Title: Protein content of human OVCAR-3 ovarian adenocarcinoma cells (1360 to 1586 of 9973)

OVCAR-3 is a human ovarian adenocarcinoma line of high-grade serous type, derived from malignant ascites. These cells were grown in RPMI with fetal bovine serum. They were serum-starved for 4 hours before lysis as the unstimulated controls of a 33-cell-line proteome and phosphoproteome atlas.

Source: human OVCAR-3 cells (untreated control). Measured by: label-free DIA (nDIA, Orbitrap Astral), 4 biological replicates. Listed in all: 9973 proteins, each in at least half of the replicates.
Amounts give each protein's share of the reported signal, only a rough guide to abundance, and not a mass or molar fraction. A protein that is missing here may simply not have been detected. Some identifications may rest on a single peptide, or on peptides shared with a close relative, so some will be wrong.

Rank	Gene	Protein	Amount (ppm)
1360	ATP6V1E1	V-type proton ATPase subunit E 1	130
1361	HDAC2	Histone deacetylase 2	120
1362	EMD	Emerin	120
1363	SEC61A2	Protein transport protein Sec61 subunit alpha isoform 2	120
1364	RRS1	Ribosome biogenesis regulatory protein homolog	120
1365	DDX46	Probable ATP-dependent RNA helicase DDX46	120
1366	MRPL3	Large ribosomal subunit protein uL3m	120
1367	PRRC2C	Protein PRRC2C	120
1368	IRF2BPL	Probable E3 ubiquitin-protein ligase IRF2BPL	120
1369	TBCE	Tubulin-specific chaperone E	120
1370	S100A4	Protein S100-A4	120
1371	NDUFA13	NADH dehydrogenase [ubiquinone] 1 alpha subcomplex subunit 13	120
1372	HSPBP1	Hsp70-binding protein 1	120
1373	TIA1	Cytotoxic granule associated RNA binding protein TIA1	120
1374	BAIAP2	BAR/IMD domain-containing adapter protein 2	120
1375	PRKAR2A	cAMP-dependent protein kinase type II-alpha regulatory subunit	120
1376	DBNL	Drebrin-like protein	120
1377	XRCC1	DNA repair protein XRCC1	120
1378	NDUFS5	NADH dehydrogenase [ubiquinone] iron-sulfur protein 5	120
1379	TM9SF3	Transmembrane 9 superfamily member 3	120
1380	RO60	RNA-binding protein RO60	120
1381	AGPS	Alkyldihydroxyacetonephosphate synthase, peroxisomal	120
1382	USP39	Ubiquitin carboxyl-terminal hydrolase 39	120
1383	GATD3	Glutamine amidotransferase-like class 1 domain-containing protein 3, mitochondrial	120
1384	SCD	Stearoyl-CoA desaturase	120
1385	F11R	Junctional adhesion molecule A	120
1386	NAA15	N-alpha-acetyltransferase 15, NatA auxiliary subunit	120
1387	TMX2	Thioredoxin-related transmembrane protein 2	120
1388	TMOD3	Tropomodulin-3	120
1389	STIM1	Stromal interaction molecule 1	120
1390	GIPC1	PDZ domain-containing protein GIPC1	120
1391	UBTF	Nucleolar transcription factor 1	120
1392	EFHD2	EF-hand domain-containing protein D2	120
1393	UPF1	Regulator of nonsense transcripts 1	120
1394	CARS1	Cysteine--tRNA ligase, cytoplasmic	120
1395	NDUFS3	NADH dehydrogenase [ubiquinone] iron-sulfur protein 3, mitochondrial	120
1396	AFG3L2	Mitochondrial inner membrane m-AAA protease component AFG3L2	120
1397	TATDN1	Deoxyribonuclease TATDN1	120
1398	RBM4	RNA-binding protein 4	120
1399	UFC1	Ubiquitin-fold modifier-conjugating enzyme 1	120
1400	PAX8	Paired box protein Pax-8	120
1401	FAM98A	Protein FAM98A	120
1402	UBA6	Ubiquitin-like modifier-activating enzyme 6	120
1403	WDR77	Methylosome protein WDR77	120
1404	IMUP	Immortalization up-regulated protein	120
1405	FAM136A	Protein FAM136A	120
1406	CD44	CD44 antigen	120
1407	PCYOX1	Prenylcysteine oxidase 1	120
1408	TRIR	Telomerase RNA component interacting RNase	120
1409	NMT2	Glycylpeptide N-tetradecanoyltransferase 2	120
1410	SIX5	Homeobox protein SIX5	120
1411	MTREX	Exosome RNA helicase MTR4	120
1412	PRPF4	U4/U6 small nuclear ribonucleoprotein Prp4	120
1413	PDCD4	Programmed cell death protein 4	120
1414	DCTN3	Dynactin subunit 3	120
1415	OSGEP	tRNA N6-adenosine threonylcarbamoyltransferase	120
1416	ENSA	Alpha-endosulfine	120
1417	NDUFA10	NADH dehydrogenase [ubiquinone] 1 alpha subcomplex subunit 10, mitochondrial	120
1418	TRAPPC3	Trafficking protein particle complex subunit 3	120
1419	SGTA	Small glutamine-rich tetratricopeptide repeat-containing protein alpha	120
1420	TSFM	Elongation factor Ts, mitochondrial	120
1421	SCPEP1	Retinoid-inducible serine carboxypeptidase	120
1422	PSMG2	Proteasome assembly chaperone 2	120
1423	TOMM7	Mitochondrial import receptor subunit TOM7 homolog	120
1424	NUP107	Nuclear pore complex protein Nup107	120
1425	CZIB	CXXC motif containing zinc binding protein	120
1426	SELENBP1	Methanethiol oxidase	120
1427	ACAD9	Complex I assembly factor ACAD9, mitochondrial	120
1428	DRG1	Developmentally-regulated GTP-binding protein 1	120
1429	DSP	Desmoplakin	120
1430	MYCBP	c-Myc-binding protein	120
1431	EPB41L2	Band 4.1-like protein 2	120
1432	GALNT2	Polypeptide N-acetylgalactosaminyltransferase 2	120
1433	LNPEP	Leucyl-cystinyl aminopeptidase	120
1434	LIMA1	LIM domain and actin-binding protein 1	120
1435	GFPT2	Glutamine--fructose-6-phosphate aminotransferase [isomerizing] 2	120
1436	ADAM10	Disintegrin and metalloproteinase domain-containing protein 10	120
1437	PAAF1	Proteasomal ATPase-associated factor 1	120
1438	SNX2	Sorting nexin-2	120
1439	GFPT1	Glutamine--fructose-6-phosphate aminotransferase [isomerizing] 1	120
1440	MOB1B	MOB kinase activator 1B	120
1441	PPP1CC	Serine/threonine-protein phosphatase PP1-gamma catalytic subunit	120
1442	SLC25A11	Mitochondrial 2-oxoglutarate/malate carrier protein	120
1443	TOMM22	Mitochondrial import receptor subunit TOM22 homolog	120
1444	MSH2	DNA mismatch repair protein Msh2	120
1445	QDPR	Dihydropteridine reductase	120
1446	NUCB1	Nucleobindin-1	120
1447	ACO1	Cytoplasmic aconitate hydratase	120
1448	LUC7L	Putative RNA-binding protein Luc7-like 1	120
1449	VPS29	Vacuolar protein sorting-associated protein 29	120
1450	TRMT10C	tRNA methyltransferase 10 homolog C	120
1451	BCCIP	BRCA2 and CDKN1A-interacting protein	120
1452	HINT2	Adenosine 5'-monophosphoramidase HINT2	120
1453	PES1	Pescadillo homolog	120
1454	ALDH3A2	Aldehyde dehydrogenase family 3 member A2	120
1455	FAHD1	Oxaloacetate tautomerase FAHD1, mitochondrial	120
1456	ACAA2	3-ketoacyl-CoA thiolase, mitochondrial	110
1457	RPL36AL	Ribosomal protein eL42-like	110
1458	LAMTOR1	Ragulator complex protein LAMTOR1	110
1459	KLC2	Kinesin light chain 2	110
1460	SARS2	Serine--tRNA ligase, mitochondrial	110
1461	ATXN2L	Ataxin-2-like protein	110
1462	GSDMD	Gasdermin-D	110
1463	NAPG	Gamma-soluble NSF attachment protein	110
1464	UBE2R2	Ubiquitin-conjugating enzyme E2 R2	110
1465	DHX30	ATP-dependent RNA helicase DHX30	110
1466	DLAT	Dihydrolipoyllysine-residue acetyltransferase component of pyruvate dehydrogenase complex, mitochondrial	110
1467	MAD2L1	Mitotic spindle assembly checkpoint protein MAD2A	110
1468	CHORDC1	Cysteine and histidine-rich domain-containing protein 1	110
1469	MMGT1	ER membrane protein complex subunit 5	110
1470	SMC3	Structural maintenance of chromosomes protein 3	110
1471	PDE12	2',5'-phosphodiesterase 12	110
1472	AP2B1	AP-2 complex subunit beta	110
1473	SAMM50	Sorting and assembly machinery component 50 homolog	110
1474	GRSF1	G-rich sequence factor 1	110
1475	DCTN1	Dynactin subunit 1	110
1476	SLC25A1	Tricarboxylate transport protein, mitochondrial	110
1477	AP1G1	AP-1 complex subunit gamma-1	110
1478	ACY1	Aminoacylase-1	110
1479	NUDT3	Diphosphoinositol polyphosphate phosphohydrolase 1	110
1480	SFXN3	Sideroflexin-3	110
1481	RPRD1B	Regulation of nuclear pre-mRNA domain-containing protein 1B	110
1482	UQCRFS1P1	Putative cytochrome b-c1 complex subunit Rieske-like protein 1	110
1483	RBM42	RNA-binding protein 42	110
1484	NDUFS2	NADH dehydrogenase [ubiquinone] iron-sulfur protein 2, mitochondrial	110
1485	EML4	Echinoderm microtubule-associated protein-like 4	110
1486	FLAD1	FAD synthase	110
1487	FERMT1	Fermitin family homolog 1	110
1488	UBR4	E3 ubiquitin-protein ligase UBR4	110
1489	DPYSL3	Dihydropyrimidinase-related protein 3	110
1490	MYDGF	Myeloid-derived growth factor	110
1491	DNAJC11	DnaJ homolog subfamily C member 11	110
1492	CPT1A	Carnitine O-palmitoyltransferase 1, liver isoform	110
1493	GMPPB	Mannose-1-phosphate guanylyltransferase catalytic subunit beta	110
1494	NOMO2	BOS complex subunit NOMO2	110
1495	UCHL5	Ubiquitin carboxyl-terminal hydrolase isozyme L5	110
1496	RFC2	Replication factor C subunit 2	110
1497	AAMP	Angio-associated migratory cell protein	110
1498	SNX6	Sorting nexin-6	110
1499	PGR	Progesterone receptor	110
1500	NUP214	Nuclear pore complex protein Nup214	110
1501	CPSF7	Cleavage and polyadenylation specificity factor subunit 7	110
1502	GLS	Glutaminase kidney isoform, mitochondrial	110
1503	SON	Protein SON	110
1504	MRPS34	Small ribosomal subunit protein mS34	110
1505	NAE1	NEDD8-activating enzyme E1 regulatory subunit	110
1506	IDH3A	Isocitrate dehydrogenase [NAD] subunit alpha, mitochondrial	110
1507	ISOC1	Isochorismatase domain-containing protein 1	110
1508	BPNT2	Golgi-resident adenosine 3',5'-bisphosphate 3'-phosphatase	110
1509	WBP11	WW domain-binding protein 11	110
1510	RECQL	ATP-dependent DNA helicase Q1	110
1511	AURKC	Aurora kinase C	110
1512	SLC25A10	Mitochondrial dicarboxylate carrier	110
1513	CASP3	Caspase-3	110
1514	NUDT4B	Diphosphoinositol polyphosphate phosphohydrolase NUDT4B	110
1515	SAE1	SUMO-activating enzyme subunit 1	110
1516	DDX19A	ATP-dependent RNA helicase DDX19A	110
1517	SSR4	Translocon-associated protein subunit delta	110
1518	DHCR7	7-dehydrocholesterol reductase	110
1519	FAM50A	Protein FAM50A	110
1520	ARHGAP29	Rho GTPase-activating protein 29	110
1521	RPL36A	Large ribosomal subunit protein eL42	110
1522	PLAA	Phospholipase A-2-activating protein	110
1523	SMCHD1	Structural maintenance of chromosomes flexible hinge domain-containing protein 1	110
1524	UFM1	Ubiquitin-fold modifier 1	110
1525	STX7	Syntaxin-7	110
1526	CSK	Tyrosine-protein kinase CSK	110
1527	STAT1	Signal transducer and activator of transcription 1-alpha/beta	110
1528	AIP	AH receptor-interacting protein	110
1529	EIF2AK2	Interferon-induced, double-stranded RNA-activated protein kinase	110
1530	MRPL11	Large ribosomal subunit protein uL11m	110
1531	NDUFB4	NADH dehydrogenase [ubiquinone] 1 beta subcomplex subunit 4	110
1532	TM9SF2	Transmembrane 9 superfamily member 2	110
1533	NDUFAB1	Acyl carrier protein, mitochondrial	110
1534	BYSL	Bystin	110
1535	PTGES2	Prostaglandin E synthase 2	110
1536	CUL4A	Cullin-4A	110
1537	DCXR	L-xylulose reductase	110
1538	MRPS28	Small ribosomal subunit protein bS1m	110
1539	GLB1	Beta-galactosidase	110
1540	PPL	Periplakin	110
1541	ACIN1	Apoptotic chromatin condensation inducer in the nucleus	110
1542	SYNE1	Nesprin-1	110
1543	RBM25	RNA-binding protein 25	110
1544	RAB6A	Ras-related protein Rab-6A	110
1545	SLC12A2	Solute carrier family 12 member 2	110
1546	LAMTOR5	Ragulator complex protein LAMTOR5	110
1547	ADD1	Alpha-adducin	110
1548	LRRC40	Leucine-rich repeat-containing protein 40	110
1549	PMM2	Phosphomannomutase 2	110
1550	PMPCA	Mitochondrial-processing peptidase subunit alpha	110
1551	AAAS	Aladin	110
1552	ZMPSTE24	CAAX prenyl protease 1 homolog	110
1553	DNM3	Dynamin-3	110
1554	PPP3CB	Serine/threonine-protein phosphatase 2B catalytic subunit beta isoform	110
1555	VRK1	Serine/threonine-protein kinase VRK1	110
1556	ADAR	Double-stranded RNA-specific adenosine deaminase	110
1557	CPSF3	Cleavage and polyadenylation specificity factor subunit 3	110
1558	CD151	CD151 antigen	110
1559	EMG1	Ribosomal RNA small subunit methyltransferase NEP1	110
1560	GPS1	COP9 signalosome complex subunit 1	110
1561	UBXN1	UBX domain-containing protein 1	110
1562	DTD1	D-aminoacyl-tRNA deacylase 1	110
1563	PCBD1	Pterin-4-alpha-carbinolamine dehydratase	110
1564	THOC2	THO complex subunit 2	110
1565	RBM4B	RNA-binding protein 4B	110
1566	PQBP1	Polyglutamine-binding protein 1	110
1567	KIF2A	Kinesin-like protein KIF2A	110
1568	TOR1AIP1	Torsin-1A-interacting protein 1	110
1569	EDC4	Enhancer of mRNA-decapping protein 4	110
1570	CRYAB	Alpha-crystallin B chain	110
1571	ATP1B1	Sodium/potassium-transporting ATPase subunit beta-1	110
1572	CNOT1	CCR4-NOT transcription complex subunit 1	100
1573	LBR	Delta(14)-sterol reductase LBR	100
1574	RBM12	RNA-binding protein 12	100
1575	PDLIM7	PDZ and LIM domain protein 7	100
1576	TYMS	Thymidylate synthase	100
1577	ATP6V0D1	V-type proton ATPase subunit d 1	100
1578	MRPL54	Large ribosomal subunit protein mL54	100
1579	ERGIC3	Endoplasmic reticulum-Golgi intermediate compartment protein 3	100
1580	CPS1	Carbamoyl-phosphate synthase [ammonia], mitochondrial	100
1581	ABHD10	Palmitoyl-protein thioesterase ABHD10, mitochondrial	100
1582	NUP205	Nuclear pore complex protein Nup205	100
1583	LSM5	U6 snRNA-associated Sm-like protein LSm5	100
1584	CCDC47	PAT complex subunit CCDC47	100
1585	PAPSS1	Bifunctional 3'-phosphoadenosine 5'-phosphosulfate synthase 1	100
1586	EIF4EBP1	Eukaryotic translation initiation factor 4E-binding protein 1	100